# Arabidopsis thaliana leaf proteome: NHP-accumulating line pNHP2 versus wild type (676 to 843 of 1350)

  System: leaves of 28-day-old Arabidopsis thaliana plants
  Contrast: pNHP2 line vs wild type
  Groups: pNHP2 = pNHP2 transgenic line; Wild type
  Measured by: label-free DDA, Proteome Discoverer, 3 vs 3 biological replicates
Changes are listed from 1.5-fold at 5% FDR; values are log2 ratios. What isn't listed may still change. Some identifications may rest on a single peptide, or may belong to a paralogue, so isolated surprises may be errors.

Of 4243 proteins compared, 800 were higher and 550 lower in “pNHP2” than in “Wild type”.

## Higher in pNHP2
Ribosomal protein L25/Gln-tRNA synthetase, anti-codon-binding domain-containing protein (At4g23620) [AT4G23620]: +1.3, q=0.002; Short-chain dehydrogenase reductase 4 (SDR4) [F4J2Z7]: +1.3, q=0.005; 26S proteasome non-ATPase regulatory subunit 2 homolog B (RPN1B) [Q6XJG8]: +1.3, q=0.0004; Cell division protein FtsZ homolog 1, chloroplastic (FTSZ1) [Q42545]: +1.3, q=0.02; Probable cysteine protease RD19C (RD19C) [Q9SUL1]: +1.3, q=0.002; NAD(P)-binding Rossmann-fold superfamily protein (At4g33360) [AT4G33360]: +1.3, q=0.002; Sodium/calcium exchanger NCL (NCL) [Q8L636]: +1.3, q=0.0007; Phospholipase D gamma 1 (PLDGAMMA1) [Q9T053]: +1.3, q=0.0005; Reticulon-like protein B1 (RTNLB1) [Q9SUR3]: +1.3, q=0.0005; Cysteine-rich receptor-like protein kinase 10 (CRK10) [Q8GYA4]: +1.3, q=0.0007; 3',5'-bisphosphate nucleotidase 2 (SAL2) [O49623]: +1.3, q=0.0007; Glycine-rich protein (At4g08230) [AT4G08230]: +1.3, q=0.008; Probable acyl-activating enzyme 5, peroxisomal (AAE5) [Q9FFE6]: +1.3, q=0.0007; Serine/threonine-protein phosphatase BSL2 (BSL2) [Q9SJF0]: +1.3, q=0.002; P-loop containing nucleoside triphosphate hydrolases superfamily protein (At3g03060) [AT3G03060]: +1.3, q=0.001; Peroxisome biogenesis protein 22 (PEX22) [Q9LSX7]: +1.3, q=0.006; Syntaxin-32 (SYP32) [Q9LK09]: +1.3, q=0.02; Chaperone DnaJ-domain superfamily protein (At5g59610) [AT5G59610]: +1.3, q=0.01; Phenylcoumaran benzylic ether reductase 1 (PCBER1) [Q9T030]: +1.3, q=0.0009; Bifunctional UDP-glucose 4-epimerase and UDP-xylose 4-epimerase 1 (UGE1) [Q42605]: +1.2, q=0.0008; Beta-ureidopropionase (PYD3) [Q8H183]: +1.2, q=0.01; Photosystem I reaction center subunit IX (psaJ) [P56769]: +1.2, q=0.01; Lectin-like protein At3g16530 (At3g16530) [Q9LK72]: +1.2, q=0.0005; High mobility group B protein 3 (HMGB3) [P93047]: +1.2, q=0.01; Alpha-galactosidase 1 (AGAL1) [Q9FT97]: +1.2, q=0.006.
Protein STRICTOSIDINE SYNTHASE-LIKE 7 (SSL7) [Q9SD04]: +1.2, q=0.004; SNARE-interacting protein KEULE (KEU) [Q9C5X3]: +1.2, q=0.003; Protein EARLY-RESPONSIVE TO DEHYDRATION 7, chloroplastic (ERD7) [O48832]: +1.2, q=0.001; Protein of unknown function (DUF726) (At4g36210) [AT4G36210]: +1.2, q=0.003; Hypersensitive-induced response protein 4 (HIR4) [Q9FHM7]: +1.2, q=0.0009; Thylakoid membrane protein TERC, chloroplastic (TERC) [F4JZG9]: +1.2, q=0.001; Glutathione S-transferase Z1 (GSTZ1) [Q9ZVQ3]: +1.2, q=0.0006; Universal stress protein PHOS34 (PHOS34) [Q8L4N1]: +1.2, q=0.005; Disease resistance protein RPP5 (RPP5) [F4JNB7]: +1.2, q=0.01; Serine/arginine-rich splicing factor RS2Z32 (RS2Z32) [Q9FYB7]: +1.2, q=0.001; SOUL heme-binding family protein (AT2G37970): +1.2, q=0.0003; 65-kDa microtubule-associated protein 1 (MAP65-1) [Q9FLP0]: +1.2, q=0.008; Acyl-coenzyme A oxidase 2, peroxisomal (ACX2) [O65201]: +1.2, q=0.0006; Large ribosomal subunit protein uL29m (At1g07830) [AT1G07830]: +1.2, q=0.009; Integrin-linked protein kinase 1 (ILK1) [F4IS56]: +1.2, q=0.008; Cold-responsive protein kinase 1 (CRPK1) [Q93YN1]: +1.2, q=0.0007; SNW/SKI-interacting protein (SKIP) [O80653]: +1.2, q=0.02; E3 ubiquitin-protein ligase UPL3 (UPL3) [Q6WWW4]: +1.2, q=0.002; Thioredoxin superfamily protein (At5g14240) [AT5G14240]: +1.2, q=0.0005; Glutathione hydrolase 1 (GGT1) [Q8VYW6]: +1.2, q=0.0007; Phosphoglycerate mutase family protein (At3g60415) [AT3G60415]: +1.2, q=0.0005; Outer envelope membrane protein 7 (At2g34585) [AT2G34585]: +1.2, q=0.04; Uncharacterized GPI-anchored protein At5g19240 (At5g19240) [Q84VZ5]: +1.2, q=0.0008; 26S proteasome non-ATPase regulatory subunit 2 homolog A (RPN1A) [Q9SIV2]: +1.2, q=0.0009; UDP-glycosyltransferase 71B7 (UGT71B7) [Q9LSY5]: +1.2, q=0.001.
Probable serine/threonine-protein kinase PBL19 (PBL19) [Q9LTC0]: +1.2, q=0.0007; NAD(P)H dehydrogenase (quinone) FQR1 (FQR1) [Q9LSQ5]: +1.2, q=0.0007; Senescence-associated protein 13 (SAG13) [Q9ZW18]: +1.2, q=0.004; Phospholipase D gamma 3 (PLDGAMMA3) [Q9T052]: +1.2, q=0.0005; Probable receptor-like protein kinase At5g38990 (At5g38990) [Q9FID9]: +1.2, q=0.0003; ALA-interacting subunit 3 (ALIS3) [Q9SLK2]: +1.2, q=0.0007; LS1-like protein (At3g51660) [AT3G51660]: +1.2, q=0.001; Putative pentatricopeptide repeat-containing protein At1g02420 (At1g02420) [Q9FZ19]: +1.2, q=0.001; Senescence-associated carboxylesterase 101 (SAG101) [Q4F883]: +1.2, q=0.01; Probable LRR receptor-like serine/threonine-protein kinase At1g53430 (At1g53430) [C0LGG8]: +1.2, q=0.0005; Protein ESSENTIAL FOR POTEXVIRUS ACCUMULATION 1 (EXA1) [Q9FMM3]: +1.2, q=0.003; Glutamine--fructose-6-phosphate aminotransferase [isomerizing] 1 (GFAT1) [Q9LIP9]: +1.2, q=0.02; PLC-like phosphodiesterases superfamily protein (At4g36945) [AT4G36945]: +1.2, q=0.0005; Glucose-6-phosphate 1-epimerase (At4g25900) [AT4G25900]: +1.2, q=0.0004; Mitogen-activated protein kinase kinase 1 (MKK1) [Q94A06]: +1.2, q=0.001; Serpin-ZX (At1g47710) [Q9S7T8]: +1.1, q=0.003; FAM10 family protein At4g22670 (At4g22670) [Q93YR3]: +1.1, q=0.0005; Universal stress protein PHOS32 (PHOS32) [Q8VYN9]: +1.1, q=0.02; Exocyst complex component SEC3A (SEC3A) [Q9SX85]: +1.1, q=0.004; SUMO-activating enzyme subunit 1A (SAE1A) [Q8VY78]: +1.1, q=0.02; Mechanosensitive ion channel protein 1, mitochondrial (MSL1) [Q8VZL4]: +1.1, q=0.02; Ferredoxin--NADP reductase, root isozyme 1, chloroplastic (RFNR1) [Q9M0V6]: +1.1, q=0.0004; Probable cinnamyl alcohol dehydrogenase 1 (CAD1) [Q9CAI3]: +1.1, q=0.0006; Cyclase-like protein 1 (CYCLASE1) [Q93V74]: +1.1, q=0.001; ARM repeat superfamily protein (At1g65220) [AT1G65220]: +1.1, q=0.006.
Regulator of Vps4 activity in the MVB pathway protein (AT1G34220): +1.1, q=0.004; Probable fructokinase-1 (At2g31390) [Q9SID0]: +1.1, q=0.0007; Heat shock protein 90-2 (HSP90-2) [P55737]: +1.1, q=0.0005; Eukaryotic translation initiation factor 3 subunit C (TIF3C1) [O49160]: +1.1, q=0.001; Glutathione S-transferase F8, chloroplastic (GSTF8) [Q96266]: +1.1, q=0.0004; Protein OS-9 homolog (OS9) [Q8GWH3]: +1.1, q=0.003; Zinc finger CCCH domain-containing protein 30 (At2g41900) [P93755]: +1.1, q=0.002; Mannosyl-oligosaccharide 1,2-alpha-mannosidase MNS3 (MNS3) [Q93Y37]: +1.1, q=0.002; Mitogen-activated protein kinase 11 (MPK11) [Q9LMM5]: +1.1, q=0.001.

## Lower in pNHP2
NAD(P)H-quinone oxidoreductase subunit M, chloroplastic (ndhM) [Q2V2S7]: -0.8, q=0.0003; NAD(P)-binding Rossmann-fold superfamily protein (AT4G20760): -0.8, q=0.001; Ferredoxin--nitrite reductase, chloroplastic (NIR1) [Q39161]: -0.8, q=0.0003; Light-harvesting complex-like protein 3 isotype 1, chloroplastic (LIL3.1) [Q9SYX1]: -0.8, q=0.0006; (thale cress) hypothetical protein (At4g37300) [AT4G37300]: -0.8, q=0.0006; Chloroplast stem-loop binding protein of 41 kDa a, chloroplastic (CSP41A) [Q9LYA9]: -0.8, q=0.0007; Probable disease resistance protein At5g66910 (At5g66910) [Q9FKZ0]: -0.8, q=0.002; Fasciclin-like arabinogalactan protein 8 (FLA8) [O22126]: -0.8, q=0.0002; FAD-dependent oxidoreductase domain-containing protein 1 (At5g48440) [AT5G48440]: -0.8, q=0.03; Aspartokinase 2, chloroplastic (AK2) [O23653]: -0.8, q=0.005; Protein ABCI7, chloroplastic (ABCI7) [Q9LQK7]: -0.8, q=0.0007; Magnesium transporter MRS2-11, chloroplastic (MRS2-11) [Q058N4]: -0.8, q=0.002; Small ribosomal subunit protein bS20c (RPS20) [Q9ASV6]: -0.8, q=0.0005; Threonine synthase 2, chloroplastic (TS2) [Q9SSP5]: -0.8, q=0.004.
Large ribosomal subunit protein bL27c (RPL27) [Q9FLN4]: -0.8, q=0.0005; unknown protein (AT2G04039): -0.8, q=0.002; Pyruvate kinase (AT5G08570): -0.8, q=0.006; Glyceraldehyde-3-phosphate dehydrogenase GAPB, chloroplastic (GAPB) [P25857]: -0.8, q=0.0003; Phenylalanine--tRNA ligase beta subunit, cytoplasmic (At1g72550) [Q9SGE9]: -0.8, q=0.003; Photosystem I assembly protein Ycf4 (ycf4) [P56788]: -0.8, q=0.0009; Protochlorophyllide reductase C, chloroplastic (PORC) [O48741]: -0.8, q=0.0004; Photosynthetic NDH subunit of subcomplex B 2, chloroplastic (PNSB2) [Q94AQ8]: -0.8, q=0.0005; 1,4-alpha-glucan-branching enzyme 2-2, chloroplastic/amyloplastic (SBE2.2) [Q9LZS3]: -0.8, q=0.003; Phosphoglycerate mutase-like protein 1 (At5g64460) [Q9FGF0]: -0.8, q=0.002; (thale cress) hypothetical protein (At5g02160) [AT5G02160]: -0.8, q=0.0003; Protein RESISTANCE TO PHYTOPHTHORA 1, chloroplastic (RPH1) [Q9ZU82]: -0.8, q=0.005; Protein CURVATURE THYLAKOID 1B, chloroplastic (CURT1B) [Q8LCA1]: -0.8, q=0.0006; Early nodulin-like protein 8 (ENODL8) [Q6NLD7]: -0.8, q=0.02.
Protein CURVATURE THYLAKOID 1C, chloroplastic (CURT1C) [Q9M812]: -0.7, q=0.004; Cytosolic sulfotransferase 18 (SOT18) [Q9C9C9]: -0.7, q=0.005; Protein DUF642 L-GALACTONO-1,4-LACTONE-RESPONSIVE GENE 2 (DGR2) [Q94F20]: -0.7, q=0.002; Aluminum-activated malate transporter 4 (ALMT4) [Q9C6L8]: -0.7, q=0.002; Fumarate hydratase 2 (FUM2) [Q9FI53]: -0.7, q=0.002; Proline-tRNA ligase (DUF1680) (At5g12950) [AT5G12950]: -0.7, q=0.01; Fasciclin-like arabinogalactan protein 9 (FLA9) [Q9ZWA8]: -0.7, q=0.002; At2g21860/F7D8.18 (At2g21860) [AT2G21860]: -0.7, q=0.002; NAD(P)H-quinone oxidoreductase subunit U, chloroplastic (ndhU) [Q84VQ4]: -0.7, q=0.0005; DAC (At3g17930) [AT3G17930]: -0.7, q=0.01; Starch synthase 3, chloroplastic/amyloplastic (SS3) [F4IAG2]: -0.7, q=0.03; Probable chalcone--flavanone isomerase 3 (CHI3) [Q8VZW3]: -0.7, q=0.03; sn-2 acyl-lipid omega-3 desaturase (ferredoxin), chloroplastic (FAD7) [P46310]: -0.7, q=0.0006; Plastocyanin major isoform, chloroplastic (DRT112) [P42699]: -0.7, q=0.0008.
Chlorophyll(ide) b reductase NOL, chloroplastic (NOL) [Q8LEU3]: -0.7, q=0.02; Tyrosine aminotransferase (TAT) [Q9LVY1]: -0.7, q=0.0008; unknown protein (At4g38225) [AT4G38225]: -0.7, q=0.003; Probable aquaporin PIP1-4 (PIP1.4) [Q39196]: -0.7, q=0.001; Thiosulfate sulfurtransferase 16, chloroplastic (STR16) [Q39129]: -0.7, q=0.02; ATP phosphoribosyltransferase 1, chloroplastic (HISN1A) [Q9S762]: -0.7, q=0.0008; Rhodanese-like domain-containing protein 4A, chloroplastic (STR4A) [Q56XR7]: -0.7, q=0.0007; Ferredoxin--NADP reductase, leaf isozyme 1, chloroplastic (LFNR1) [Q9FKW6]: -0.7, q=0.0004; GDSL esterase/lipase ESM1 (ESM1) [Q9LJG3]: -0.7, q=0.0004; Probable zinc metalloprotease EGY1, chloroplastic (EGY1) [Q949Y5]: -0.7, q=0.002; Aquaporin PIP2-7 (PIP2-7) [P93004]: -0.7, q=0.0009; Ferredoxin C 1, chloroplastic (FDC1) [O23344]: -0.7, q=0.0003; Early nodulin-like protein 19 (ENODL19) [Q9STZ8]: -0.7, q=0.0005; Cystathionine gamma-synthase 1, chloroplastic (CGS1) [P55217]: -0.7, q=0.0002.
Lysine-tRNA ligase (At3g01060) [AT3G01060]: -0.7, q=0.002; Saccharopine dehydrogenase NADP binding domain-containing protein (At1g50450) [AT1G50450]: -0.7, q=0.005; Chorismate mutase 1, chloroplastic (CM1) [P42738]: -0.7, q=0.02; L-galactose dehydrogenase (LGALDH) [O81884]: -0.7, q=0.0003; DHBP synthase RibB-like alpha/beta domain-containing protein (At3g01920) [AT3G01920]: -0.7, q=0.02; Phosphoethanolamine N-methyltransferase 3 (NMT3) [Q9C6B9]: -0.7, q=0.0004; Probable inactive shikimate kinase like 2, chloroplastic (SKL2) [O82290]: -0.7, q=0.001; Chloroplast stem-loop binding protein of 41 kDa b, chloroplastic (CSP41B) [Q9SA52]: -0.7, q=0.0005; Peroxiredoxin-2B (PRXIIB) [Q9XEX2]: -0.7, q=0.0005; Ferritin-1, chloroplastic (FER1) [Q39101]: -0.7, q=0.005; Uncharacterized protein At5g50100, chloroplastic (At5g50100) [Q8W485]: -0.7, q=0.0007; Protein CHLOROPLAST J-LIKE DOMAIN 1, chloroplastic (CJD1) [Q93WG3]: -0.7, q=0.001; Sec-independent protein translocase protein TATB, chloroplastic (TATB) [Q9XH75]: -0.7, q=0.0008; ATP-dependent Clp protease adapter protein CLPS1, chloroplastic (CPLS1) [Q9SX29]: -0.7, q=0.007.
Probable methyltransferase PMT2 (At1g26850) [B9DFI7]: -0.7, q=0.004; Large ribosomal subunit protein bL33c (rpl33) [P56796]: -0.7, q=0.02; Probable beta-D-xylosidase 7 (BXL7) [Q9SGZ5]: -0.7, q=0.007; At2g10940/F15K19.1 (At2g10940) [AT2G10940]: -0.7, q=0.004; Lipoyl-binding domain-containing protein (At3g56130) [AT3G56130]: -0.7, q=0.001; Malate dehydrogenase 2, peroxisomal (PMDH2) [Q9ZP05]: -0.7, q=0.0004; DEAD-box ATP-dependent RNA helicase 49 (RH49) [Q8GXD6]: -0.7, q=0.002; Peptide methionine sulfoxide reductase B1, chloroplastic (MSRB1) [Q9C8M2]: -0.7, q=0.003; Hyperosmolality-gated Ca2+ permeable channel 3.1 (OSCA3.1) [Q9C8G5]: -0.7, q=0.001; Probable methyltransferase PMT24 (At1g29470) [Q6NPR7]: -0.7, q=0.0004; Glycine dehydrogenase (decarboxylating) 2, mitochondrial (GLDP2) [O80988]: -0.7, q=0.0003; (thale cress) hypothetical protein (At3g51510) [AT3G51510]: -0.7, q=0.0008; Glycerate dehydrogenase HPR, peroxisomal (HPR) [Q9C9W5]: -0.7, q=0.0003; Allene oxide cyclase 1, chloroplastic (AOC1) [Q9LS03]: -0.7, q=0.002.